== Bacillus subtilis bfmBC Dihydrolipoyl dehydrogenase ==

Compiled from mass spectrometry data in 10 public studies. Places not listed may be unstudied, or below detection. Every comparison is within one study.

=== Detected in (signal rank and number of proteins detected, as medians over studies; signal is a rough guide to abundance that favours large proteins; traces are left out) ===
cultured cells  rank 530 of 1700 (6 studies, 230 to 710)
pellicle biofilm  rank 840 of 2500 (1 study)
spores and germinating cells  rank 730 of 1500 (1 study)
spores  rank 740 of 1300 (1 study)

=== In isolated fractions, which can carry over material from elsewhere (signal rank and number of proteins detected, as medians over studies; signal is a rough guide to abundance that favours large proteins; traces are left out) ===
cultured cells, cytosol  rank 200 of 800 (1 study)

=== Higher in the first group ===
3% ethanol (60 min) vs untreated — Bacillus subtilis PY79 wild-type cells — 3.6x (n=3)
3% ethanol (60 min) vs untreated, in stressosome deletion strain — Bacillus subtilis PY79 cells with clean deletion of rsbRA-rsbS and all other stressosome components — 3.5x (n=3)
3% ethanol (60 min) vs untreated, in rsbRA/rsbS stop-codon strain — Bacillus subtilis PY79 cells with stop codons in rsbRA and rsbS and deletion of other stressosome components — 2.4x (n=3)
60 min at 54 °C vs before heat shock, wild type — Bacillus subtilis cultures grown in LB medium at 37 °C — 3.5x (n=3)
transition phase vs late exponential phase, wild type — Bacillus subtilis 168 cells grown in LB — 4.8x (n=4)
transition phase vs late exponential phase, ymcA deletion — Bacillus subtilis 168 cells grown in LB — 2.7x (n=4)
transition phase vs late exponential phase, (p)ppGpp0 mutant — Bacillus subtilis 168 cells grown in LB — 3.6x (n=4)
transition phase vs late exponential phase, (p)ppGpp0 ymcA double mutant — Bacillus subtilis 168 cells grown in LB — 4.4x (n=4)
ymcA deletion vs wild type, late exponential phase — Bacillus subtilis 168 cells grown in LB — 1.7x (n=4)
32 h vs 8 h of biofilm growth — pellicle biofilm of Bacillus subtilis NCIB 3610 — 1.6x (n=3)

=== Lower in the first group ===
ymcA deletion vs (p)ppGpp0 parent, late exponential phase — Bacillus subtilis 168 cells grown in LB — 1.7x (n=4)